# Trypanosoma cruzi TCDM_00206 (Pentacotripeptide-repeat region of PRORP domain-containing protein)

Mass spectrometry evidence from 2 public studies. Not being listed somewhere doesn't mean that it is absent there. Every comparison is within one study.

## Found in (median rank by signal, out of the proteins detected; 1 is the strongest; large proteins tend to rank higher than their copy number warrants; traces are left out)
cultured cells	rank 880 of 3400 (2 studies, 790 to 980)
cultured cells (Trypanosoma cruzi with Rattus norvegicus)	rank 980 of 3100 (1 study)

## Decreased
metacyclic trypomastigotes vs epimastigotes, in Trypanosoma cruzi Sylvio X10 metacyclic trypomastigotes purified from culture vs Trypanosoma cruzi Sylvio X10 epimastigotes from axenic culture: 1.9-fold (n=4)
cell-derived trypomastigotes vs epimastigotes, in Trypanosoma cruzi Sylvio X10 cell culture-derived trypomastigotes from infected H9-C2 cardiomyocyte cultures vs Trypanosoma cruzi Sylvio X10 epimastigotes from axenic culture: 1.4-fold (n=4)